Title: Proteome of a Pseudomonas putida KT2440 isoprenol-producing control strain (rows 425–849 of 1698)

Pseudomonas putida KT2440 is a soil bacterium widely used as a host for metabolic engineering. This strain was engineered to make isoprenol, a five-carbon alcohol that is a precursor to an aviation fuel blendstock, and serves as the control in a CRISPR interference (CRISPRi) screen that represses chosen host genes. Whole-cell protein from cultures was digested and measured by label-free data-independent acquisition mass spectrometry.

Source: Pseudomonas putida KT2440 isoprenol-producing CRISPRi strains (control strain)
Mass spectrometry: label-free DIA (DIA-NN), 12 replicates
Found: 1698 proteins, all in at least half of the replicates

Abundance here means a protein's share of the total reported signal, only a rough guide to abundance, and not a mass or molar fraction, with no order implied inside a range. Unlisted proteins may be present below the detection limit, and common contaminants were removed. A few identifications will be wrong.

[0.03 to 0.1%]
Gene,Protein name
acnA,Aconitate hydratase
arcC,Carbamate kinase
argB,Acetylglutamate kinase
aroF-1,Phospho-2-dehydro-3-deoxyheptonate aldolase
cbpA,Curved DNA-binding protein
crc,Catabolite repression control protein
cspA-1,Cold shock protein CspA
era,GTPase Era
ffh,Signal recognition particle protein
folE1,GTP cyclohydrolase 1 1
ftsH,ATP-dependent zinc metalloprotease FtsH
ftsY,Signal recognition particle receptor FtsY
gcvH2,Glycine cleavage system H protein 2
gdhA,Glutamate dehydrogenase
glmU,Bifunctional protein GlmU
greA,Transcription elongation factor GreA
hisA,1-(5-phosphoribosyl)-5-[(5-phosphoribosylamino)methylideneamino] imidazole-4-carboxamide isomerase
hisC,Histidinol-phosphate aminotransferase
hslV,ATP-dependent protease subunit HslV
iscU,Iron-sulfur cluster assembly scaffold protein IscU
lolA,Outer-membrane lipoprotein carrier protein
lysA-2,Diaminopimelate decarboxylase
metZ,O-succinylhomoserine sulfhydrylase
nuoB,NADH-quinone oxidoreductase subunit B
nusB,Transcription antitermination protein NusB
ompR-1,DNA-binding response regulator OmpR
opgG,Glucans biosynthesis protein G
pheS,Phenylalanine--tRNA ligase alpha subunit
phnA,PhnA protein
PP_0112,"ABC transporter, periplasmic binding protein, putative"
PP_0188,"Uroporphyrin-III C-methyltransferase, putative"
PP_0368,"Acyl-CoA dehydrogenase, putative"
PP_0766,DUF1329 domain-containing protein
PP_0864,"Ornithine decarboxylase, putative"
PP_0885,"Dipeptide ABC transporter, periplasmic peptide-binding protein"
PP_1291,PhoH family protein
PP_1309,Z-ring associated protein G
PP_1776,Mannose-6-phosphate isomerase/mannose-1-phosphate guanylyltransferase
PP_1780,"Mannosyltransferase, putative"
PP_1786,"Glycosyl transferase, putative"
PP_1787,Tetratricopeptide repeat protein
PP_2132,Universal stress protein
PP_2161,Chromosome partitioning protein ParA
PP_2310,Methyl-accepting chemotaxis transducer
PP_2335,Citrate synthase
PP_2336,"Aconitate hydratase, putative"
PP_2396,DUF4174 domain-containing protein
PP_2907,DNA-binding response regulator
PP_2936,"ABC transporter, ATP-binding protein"
PP_3765,"Transcriptional regulator MvaT, P16 subunit, putative"
PP_3904,Uncharacterized protein
PP_4305,Periplasmic thiosulfate-binding protein
PP_4506,Nitroreductase family protein
PP_4517,YecA family protein
PP_4545,"3-oxoacyl-(Acyl-carrier-protein) synthase III, putative"
PP_4770,DUF2076 domain-containing protein
PP_4798,"Membrane-bound lytic murein transglycosylase, putative"
PP_4981,UPF0312 protein PP_4981
PP_5007,Polyhydroxyalkanoate granule-associated protein GA2
PP_5024,"Amino acid ABC transporter, periplasmic amino acid-binding protein"
PP_5077,SPOR domain-containing protein
pqqB,Coenzyme PQQ synthesis protein B
proA,Gamma-glutamyl phosphate reductase
prpB,2-methylisocitrate lyase
purE,N5-carboxyaminoimidazole ribonucleotide mutase
pyrE,Orotate phosphoribosyltransferase
rbfA,Ribosome-binding factor A
ribBA-1,"3,4-dihydroxy-2-butanone 4-phosphate synthase"
rmlB,"dTDP-glucose 4,6-dehydratase"
sdhC,"Succinate dehydrogenase, cytochrome b556 subunit"
topA,DNA topoisomerase 1
trpS,Tryptophan--tRNA ligase
ychF,Ribosome-binding ATPase YchF

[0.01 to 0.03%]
Symbol,Protein name
aapP,"General amino acid ABC transporter, ATP-binding protein"
acdA,Acyl-CoA dehydrogenase
acsA2,Acetyl-coenzyme A synthetase 2
algB,Alginate biosynthesis transcriptional regulatory protein AlgB
algC,Phosphomannomutase/phosphoglucomutase
algN,Sigma factor algU regulatory protein AlgN
amtB,Ammonium transporter
anr,Transcriptional regulator Anr
argF,Ornithine carbamoyltransferase
argJ,Arginine biosynthesis bifunctional protein ArgJ
aroB,3-dehydroquinate synthase
aroC,Chorismate synthase
aruG,Arginine N-succinyltransferase
atpE,ATP synthase subunit c
betA,Oxygen-dependent choline dehydrogenase
betB,Betaine aldehyde dehydrogenase
braF,"Branched-chain amino acid ABC transporter, ATP-binding protein"
cafA,Cytoplasmic axial filament protein
cheA,Histidine kinase
cheB1,Protein-glutamate methylesterase/protein-glutamine glutaminase of group 1 operon
chev-2,Chemotaxis protein CheV
cheV-3,Chemotaxis protein CheV
cmpX,CmpX protein
coaBC,Phosphopantothenoylcysteine decarboxylase/phosphopantothenate--cysteine ligase
cobW,Cobalamin biosynthesis protein CobW
codA,Cytosine deaminase
copA,Copper resistance protein A
cspD,Cold-shock protein CspD
cstA,Carbon starvation protein CstA
cti,Esterified fatty acid cis/trans isomerase
cysB,Transcriptional regulator CysB
cysE,Serine O-acetyltransferase
cysG,Siroheme synthase
cysH,Phosphoadenosine phosphosulfate reductase
cysM,Cysteine synthase
dacB,D-alanyl-D-alanine carboxypeptidase
dadA2,D-amino acid dehydrogenase 2
dcd,dCTP deaminase
ddlB,D-alanine--D-alanine ligase B
def1,Peptide deformylase 1
dnaB,Replicative DNA helicase
dxs,1-deoxy-D-xylulose-5-phosphate synthase
elbB,Enhancing lycopene biosynthesis protein 2
engB,Probable GTP-binding protein EngB
eutB,"Ethanolamine ammonia-lyase, heavy subunit"
eutC,Ethanolamine ammonia-lyase small subunit
fabF,3-oxoacyl-[acyl-carrier-protein] synthase 2
fabZ,3-hydroxyacyl-[acyl-carrier-protein] dehydratase FabZ
fadA,3-ketoacyl-CoA thiolase
fadB1x,Enoyl-CoA hydratase/isomerase FadB1x
fadD,Long-chain-fatty-acid-CoA ligase
fkpB,Peptidyl-prolyl cis-trans isomerase
fleQ,Transcriptional regulator FleQ
flgK,Flagellar hook-associated protein FlgK
flgL,Flagellar hook-associated protein FlgL
fliN,Flagellar motor switch protein FliN
fliS,Flagellar biosynthetis protein FliS
fmt,Methionyl-tRNA formyltransferase
folP,Dihydropteroate synthase
fruR,Fructose transport system repressor FruR
gcd,Glucose dehydrogenase (Pyrroloquinoline-quinone)
gcvP1,Glycine dehydrogenase (decarboxylating) 1
glk,Glucokinase
glmS,Glutamine--fructose-6-phosphate aminotransferase [isomerizing]
glnE,Bifunctional glutamine synthetase adenylyltransferase/adenylyl-removing enzyme
gloA,Lactoylglutathione lyase
glpE,Thiosulfate sulfurtransferase GlpE
glpK,Glycerol kinase
gltR-2,DNA-binding response regulator GltR
gor,Glutathione reductase
gpsA,Glycerol-3-phosphate dehydrogenase [NAD(P)+]
gshA,Glutamate--cysteine ligase
gshB,Glutathione synthetase
hemC,Porphobilinogen deaminase
hemE,Uroporphyrinogen decarboxylase
hemF,Oxygen-dependent coproporphyrinogen-III oxidase
hflX,GTPase HflX
hisB,Imidazoleglycerol-phosphate dehydratase
hisF,Imidazole glycerol phosphate synthase subunit HisF
hisH,Imidazole glycerol phosphate synthase subunit HisH
hisI,Phosphoribosyl-AMP cyclohydrolase
hldE,Bifunctional protein HldE
hrpA,ATP-dependent helicase HrpA
ibpB,Heat shock protein Hsp20
ihfA,Integration host factor subunit alpha
ilvA-2,L-threonine dehydratase
ispB,Octylprenyl diphosphate synthase
ispH,4-hydroxy-3-methylbut-2-enyl diphosphate reductase
kdsA1,2-dehydro-3-deoxyphosphooctonate aldolase 1
kdsB,3-deoxy-manno-octulosonate cytidylyltransferase
lepB,Signal peptidase I
ligA,DNA ligase
lipB,Octanoyltransferase
lolD,Lipoprotein-releasing system ATP-binding protein LolD
lptA,Lipopolysaccharide export system protein LptA
map,Methionine aminopeptidase
mcpG,Methyl-accepting chemotaxis protein McpG
mcpQ,Methyl-accepting chemotaxis protein McpQ
metF,Methylenetetrahydrofolate reductase
metH,5-methyltetrahydrofolate--homocysteine methyltransferase
mfd,Transcription-repair-coupling factor
mgtB,Magnesium-translocating P-type ATPase
mioC,MioC protein
mnmA,tRNA-specific 2-thiouridylase MnmA
mnmG,tRNA uridine 5-carboxymethylaminomethyl modification enzyme MnmG
msbA,ATP-dependent lipid A-core flippase
msrA,Peptide methionine sulfoxide reductase MsrA
murC,UDP-N-acetylmuramate--L-alanine ligase
murD,UDP-N-acetylmuramoylalanine--D-glutamate ligase
murE,"UDP-N-acetylmuramoyl-L-alanyl-D-glutamate--2,6-diaminopimelate ligase"
murF,UDP-N-acetylmuramoyl-tripeptide--D-alanyl-D-alanine ligase
mutS,DNA mismatch repair protein MutS
nagZ,Beta-hexosaminidase
nfuA,Fe/S biogenesis protein NfuA
nspC,Carboxynorspermidine/carboxyspermidine decarboxylase
parB,Probable chromosome-partitioning protein ParB
parC,DNA topoisomerase 4 subunit A
pcnB,Poly(A) polymerase I
pdxJ,Pyridoxine 5'-phosphate synthase
pepP,Aminopeptidase P II
petA,Ubiquinol-cytochrome c reductase iron-sulfur subunit
petC,"Ubiquinol--cytochrome c reductase, cytochrome c1"
pfrA,Transcriptional regulator PfrA
pgi2,Glucose-6-phosphate isomerase 2
phaJ1,"Enoyl-CoA hydratase, R-specific"
pheA,Chorismate mutase/prephenate dehydratase
phoQ,Histidine kinase
pilH,Type IV pili response regulator PilH
pip,Proline iminopeptidase
potG,Polyamine-transporting ATPase
ppnP,Pyrimidine/purine nucleoside phosphorylase
pprA,Alginate biosynthesis protein PprA
ppx,Exopolyphosphatase
PP_0017,"Transcriptional regulator MvaT, P16 subunit, putative"
PP_0018,TIGR04255 family protein
PP_0088,Luciferase-like monooxygenase
PP_0116,"Lipoprotein, putative"
PP_0120,"Zinc ABC transporter, periplasmic zinc-binding protein ZnuA, putative"
PP_0127,Thiol:disulfide interchange protein
PP_0166,HlyD family secretion protein
PP_0182,Uncharacterized protein
PP_0227,"Cysteine ABC transporter, periplasmic cysteine-binding protein, putative"
PP_0245,S1 RNA binding domain protein
PP_0258,LysM domain protein
PP_0287,AsmA domain-containing protein
PP_0296,"Glycine betaine/L-proline ABC transporter, periplasmic binding protein"
PP_0354,CBS domain protein
PP_0370,Acyl-CoA dehydrogenase family protein
PP_0375,Prolyl oligopeptidase family protein
PP_0395,Type IV piliation protein
PP_0396,UPF0229 protein PP_0396
PP_0425,OsmC family protein
PP_0428,HIT family protein
PP_0545,Aldehyde dehydrogenase family protein
PP_0564,DUF2333 family protein
PP_0576,"Lipoprotein, putative"
PP_0584,Methyl-accepting chemotaxis transducer
PP_0591,Adenine deaminase
PP_0592,"Oxidoreductase, short chain dehydrogenase/reductase family"
PP_0640,ATPase AAA-type core domain-containing protein
PP_0712,ADP/GDP-polyphosphate phosphotransferase
PP_0725,TPR domain protein
PP_0797,DUF2383 domain-containing protein
PP_0824,"Phosphate ABC transporter, periplasmic phosphate-binding protein, putative"
PP_0848,Donor of Fe2+ and regulator of cysteine desulfurase activity
PP_0855,Ancillary SecYEG translocon subunit
PP_0868,"Glycine betaine/carnitine/choline ABC transporter, ATP-binding protein, putative"
PP_0870,"Glycine betaine/carnitine/choline ABC transporter, periplasmic binding protein, putative"
PP_0888,Response regulator
PP_0909,Imelysin-like domain-containing protein
PP_0953,"ABC transporter, ATP-binding protein, putative"
PP_1016,"Sugar ABC transporter, permease protein"
PP_1068,"Amino acid ABC transporter, ATP-binding protein"
PP_1069,"Amino acid ABC transporter, permease protein"
PP_1098,"ATP-binding protein, Mrp/Nbp35 family"
PP_1111,"Synthetase, putative"
PP_1113,Pyridoxal-phosphate dependent enzyme family protein
PP_1121,OmpA family protein
PP_1207,HIT domain-containing protein
PP_1230,DUF945 domain-containing protein
PP_1235,AhpC/TSA family protein
PP_1236,"Glycine cleavage system transcriptional repressor, putative"
PP_1314,"Oxidoreductase, aldo/keto reductase family"
PP_1322,"Lipoprotein, putative"
PP_1352,Nucleotide-binding protein PP_1352
PP_1372,AAA+ ATPase domain-containing protein
PP_1392,"NAD-binding protein, putative"
PP_1476,YaeQ family protein
PP_1518,DUF4197 domain-containing protein
PP_1588,"Aminotransferase, class I"
PP_1646,"Thioredoxin, putative"
PP_1658,Nucleoprotein/polynucleotide-associated enzyme
PP_1663,Dehydrogenase
PP_1726,"ABC transporter, periplasmic binding protein"
PP_1752,Polyphosphate kinase-2-related domain-containing protein
PP_1763,"Oxidoreductase, short chain dehydrogenase/reductase family"
PP_1789,"Hydrolase, haloacid dehalogenase-like family"
PP_1791,"Aldolase/synthase, putative"
PP_1826,"Hydrolase, isochorismatase family"
PP_1845,Enoyl-CoA hydratase/isomerase family protein
PP_1876,ATP/GTP-binding protein of the AAA+ family
PP_1908,"Peptidase, putative"
PP_2016,DUF2797 domain-containing protein
PP_2084,Putative 4-hydroxy-4-methyl-2-oxoglutarate aldolase
PP_2094,"Nitrate-binding protein NasS, putative"
PP_2099,DUF469 domain-containing protein
PP_2105,DUF883 domain-containing protein
PP_2144,"Transcriptional regulator, TetR family"
PP_2152,"Glycerophosphoryl diester phosphodiesterase, putative"
PP_2187,Universal stress protein family
PP_2189,DUF883 domain-containing protein
PP_2320,"L,D-TPase catalytic domain-containing protein"
PP_2331,Inactive transglutaminase fused to 7 transmembrane helices
PP_2337,Aconitate isomerase
PP_2364,Peptidase M14 domain-containing protein
PP_2380,Transporter
PP_2422,Alkyl hydroperoxide reductase AhpD
PP_2442,UPF0502 protein PP_2442
PP_2545,"Trans-aconitate methyltransferase, putative"
PP_2648,Universal stress protein family
PP_2685,Peptidase
PP_2791,Aminoglycoside phosphotransferase
PP_2793,Acyl-CoA dehydrogenase family protein
PP_2827,"Alcohol dehydrogenase, zinc-containing"
PP_2867,Pyridine nucleotide-disulphide oxidoreductase family protein
PP_2933,Glutathione S-transferase family protein
PP_2947,"Transcriptional regulator MvaT, P16 subunit, putative"
PP_3019,Carbon-nitrogen hydrolase family protein
PP_3095,"Chaperone-associated ATPase, putative"
PP_3099,Uricase/urate oxidase
PP_3127,"Exopolysaccharide transport protein, putative"
PP_3128,"Exopolysaccharide biosynthesis/transport protein, putative"
PP_3145,DUF3313 domain-containing protein
PP_3316,"Chaperone-associated ATPase, putative"
PP_3384,Gluconate 2-dehydrogenase gamma subunit
PP_3431,ThiJ/PfpI family protein
PP_3496,Endoribonuclease L-PSP
PP_3530,S-ureidoglycine aminohydrolase
PP_3593,"Amino acid ABC transporter, periplasmic amino acid-binding protein"
PP_3611,Uncharacterized protein
PP_3768,Shikimate 5-dehydrogenase/quinate 5-dehydrogenase family protein
PP_3901,DUF1654 domain-containing protein
PP_3922,"SohB protein, peptidase U7 family"
PP_3924,SCP2 domain-containing protein
PP_4104,Glutathione S-transferase family protein
PP_4198,OmpA family protein
PP_4259,Iron-sulfur cluster-binding protein
PP_4268,Nucleoid-associated protein PP_4268
PP_4283,"Transcriptional regulator, GntR family"
PP_4315,"Phenazine biosynthesis protein, PhzF family"
PP_4377,"Flagellin FlaG, putative"
PP_4379,3-oxoacyl-(Acyl-carrier-protein) synthase III
PP_4483,"Basic amino acid ABC transporter, ATP-binding protein"
PP_4499,Sua5/YciO/YrdC/YwlC family protein
PP_4504,LTXXQ domain protein
PP_4554,Activator of Hsp90 ATPase homologue 1/2-like C-terminal domain-containing protein
PP_4555,YCII-related domain-containing protein
PP_4570,Aspartyl/asparaginy/proline hydroxylase domain-containing protein
PP_4573,"ATPase, AAA family"
PP_4588,Nitroreductase family protein
PP_4616,YebG family protein
PP_4633,SMc04008-like domain-containing protein
PP_4639,CobW/P47K family protein
PP_4642,Cyclic diguanosine monophosphate-binding protein
PP_4646,"Ferredoxin--NADP+ reductase, putative"
PP_4682,"Lipoprotein, putative"
PP_4696,Nitrogen regulation protein NR(I)
PP_4704,DUF748 domain-containing protein
PP_4720,RNA binding protein
PP_4776,"Transcriptional regulator, AsnC family"
PP_4787,PhoH family protein
PP_4802,UPF0250 protein PP_4802
PP_4845,"Branched-chain amino acid ABC transporter, ATP-binding protein, putative"
PP_4856,"Bacterioferritin, putative"
PP_4862,"Oxidoreductase, short chain dehydrogenase/reductase family"
PP_4881,"Iron ABC transporter, periplasmic iron-binding protein, putative"
PP_4888,"Methyl-accepting chemotaxis transducer, putative"
PP_4898,tRNA threonylcarbamoyladenosine biosynthesis protein TsaE
PP_4923,Outer membrane efflux protein
PP_4931,FAD dependent oxidoreductase domain-containing protein
PP_4969,DUF1090 domain-containing protein
PP_5055,Rhodanese domain protein
PP_5084,Penicillin-binding protein
PP_5156,DUF4399 domain-containing protein
PP_5160,DUF2059 domain-containing protein
PP_5182,"Aminotransferase, class III"
PP_5183,"Glutamine synthetase, putative"
PP_5184,"Glutamine synthetase, putative"
PP_5187,Thiamine triphosphatase
PP_5206,Membrane fusion protein
PP_5267,Cytochrome c5
PP_5278,Aldehyde dehydrogenase family protein
PP_5283,"Periplasmic dipeptide-binding protein, putative"
PP_5295,YicC family protein
PP_5304,"Lipoprotein, putative"
PP_5311,Signal transduction protein
PP_5395,N(4)-bis(aminopropyl)spermidine synthase C-terminal domain-containing protein
pqqD1,PqqA binding protein 1
prfC,Peptide chain release factor 3
prmB,50S ribosomal protein L3 glutamine methyltransferase
proB,Glutamate 5-kinase
ptsN,"Phosphotransferase system, nitrogen regulatory IIA protein"
purK,N5-carboxyaminoimidazole ribonucleotide synthase
purU-2,Formyltetrahydrofolate deformylase
putA,Bifunctional protein PutA
pyrD,Dihydroorotate dehydrogenase (quinone)
pyrH,Uridylate kinase
pyrR,Transcriptional regulator PyrR
qor-1,Quinone oxidoreductase
rbsB,"Ribose ABC transporter, periplasmic ribose-binding protein"
rhlB,ATP-dependent RNA helicase RhlB
rlmB,23S rRNA (guanosine-2'-O-)-methyltransferase RlmB
rlmL,Ribosomal RNA large subunit methyltransferase K/L
rmlA,Glucose-1-phosphate thymidylyltransferase
rnc,Ribonuclease 3
rpe,Ribulose-phosphate 3-epimerase
rpiA,Ribose-5-phosphate isomerase A
rpmH,Large ribosomal subunit protein bL34
rpoN,RNA polymerase sigma-54 factor
rpoZ,DNA-directed RNA polymerase subunit omega
rsmG,Ribosomal RNA small subunit methyltransferase G
rsmH,Ribosomal RNA small subunit methyltransferase H
rsmI,Ribosomal RNA small subunit methyltransferase I
sbcB,Exodeoxyribonuclease I
speA,Biosynthetic arginine decarboxylase
spoT,"Guanosine-3',5'-bis(Diphosphate) 3'-pyrophosphohydrolase"
tgt,Queuine tRNA-ribosyltransferase
thiD,Phosphomethylpyrimidine kinase
thiG,Thiazole synthase
tolQ,Biopolymer transport protein TolQ
tpiA,Triosephosphate isomerase
trmA,tRNA/tmRNA (uracil-C(5))-methyltransferase
trpD,Anthranilate phosphoribosyltransferase
trpG,"Anthranilate synthase, component II"
trx-1,Thioredoxin
ttg2A,"Toluene tolerance ABC efflux transporter, ATP-binding protein"
ttg2C,"Toluene tolerance ABC transporter, periplasmic substrate-binding protein"
ttgA,Probable efflux pump periplasmic linker TtgA
ubiD,3-octaprenyl-4-hydroxybenzoate carboxy-lyase
ubiE,Ubiquinone/menaquinone biosynthesis C-methyltransferase UbiE
upp,Uracil phosphoribosyltransferase
ureG,Urease accessory protein UreG
uvrA,UvrABC system protein A
uvrB,UvrABC system protein B
uvrD,DNA helicase
waaP,Lipopolysaccharide core heptose(I) kinase
xanA,Phosphomannomutase
xdhA,"Xanthine dehydrogenase, XdhA subunit"
xpt,Xanthine phosphoribosyltransferase
ydiJ,D-2-hydroxyglutarate dehydrogenase
zapE,Cell division protein ZapE
zipA,Cell division protein ZipA